## rpl6 (50S ribosomal protein L6) in Haloferax volcanii

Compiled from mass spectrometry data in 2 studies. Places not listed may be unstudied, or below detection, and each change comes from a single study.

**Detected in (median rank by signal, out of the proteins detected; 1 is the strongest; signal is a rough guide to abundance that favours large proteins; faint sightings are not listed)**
* cultured cells — rank 190 of 2200 (1 study)

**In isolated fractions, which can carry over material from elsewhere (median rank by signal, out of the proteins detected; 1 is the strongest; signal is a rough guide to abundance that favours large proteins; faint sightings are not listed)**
* cultured cells, membranes — rank 140 of 2200 (1 study)
* cultured cells, soluble fraction — rank 380 of 2200 (1 study)